**DNAJC8 (DnaJ (Hsp40) homolog, subfamily C, member 8), Equus caballus [ENSECAP00000010650]**

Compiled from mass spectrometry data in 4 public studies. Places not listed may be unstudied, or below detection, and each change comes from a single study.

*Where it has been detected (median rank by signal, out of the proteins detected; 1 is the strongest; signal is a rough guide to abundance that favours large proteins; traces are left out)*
- endometrium	#400 of 2000 (1 study)
- myofibroblasts	#980 of 3200 (1 study)
- superficial digital flexor tendon	#1600 of 4600 (1 study)
- common digital extensor tendon	#1600 of 3800 (1 study)
- deep digital flexor tendon	#1700 of 3900 (1 study)
- right atrium	#2100 of 4800 (1 study)
- right ventricle	#2100 of 4600 (1 study)
- left atrium	#2300 of 4500 (1 study)
- left ventricle	#2300 of 4500 (1 study)